**Efflux pump membrane transporter (ZMO0283) in Zymomonas mobilis**

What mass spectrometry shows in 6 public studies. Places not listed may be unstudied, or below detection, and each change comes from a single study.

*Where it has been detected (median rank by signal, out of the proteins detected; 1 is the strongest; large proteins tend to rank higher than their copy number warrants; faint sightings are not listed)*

- cultured cells; no. 850 of 1500 (6 studies, 730 to 980)

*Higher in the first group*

- lignocellulose-derived inhibitors vs none, mid-glucose phase, in xylose-utilizing Zymomonas mobilis 2032 cells fermenting synthetic hydrolysate: 4.5-fold (n=3)
- lignocellulose-derived inhibitors vs none, late-glucose phase, in xylose-utilizing Zymomonas mobilis 2032 cells fermenting synthetic hydrolysate: 4.1-fold (n=3)
- lignocellulose-derived inhibitors vs none, early-xylose phase, in xylose-utilizing Zymomonas mobilis 2032 cells fermenting synthetic hydrolysate: 4.3-fold (n=3)
- lignocellulose-derived inhibitors vs none, late-xylose phase, in xylose-utilizing Zymomonas mobilis 2032 cells fermenting synthetic hydrolysate: 4.1-fold (n=3)
- aerobic vs anaerobic growth, rich medium, stationary phase, in Zymomonas mobilis ZM4 cells grown in rich medium with glucose: 1.5-fold (n=3)
- 25% hydrolysate vs minimal medium, in Zymomonas mobilis ZM4 cultures grown anaerobically: 1.8-fold (n=3)
- 50% hydrolysate vs minimal medium, in Zymomonas mobilis ZM4 cultures grown anaerobically: 1.8-fold (n=3)
- 100% hydrolysate vs minimal medium, in Zymomonas mobilis ZM4 cultures grown anaerobically: 2.6-fold (n=3)
- 0.1 M isobutanol vs untreated minimal medium, in Zymomonas mobilis ZM4 cultures grown anaerobically: 6.6-fold (n=4)
- 0.15 M isobutanol vs untreated minimal medium, in Zymomonas mobilis ZM4 cultures grown anaerobically: 4.1-fold (n=4)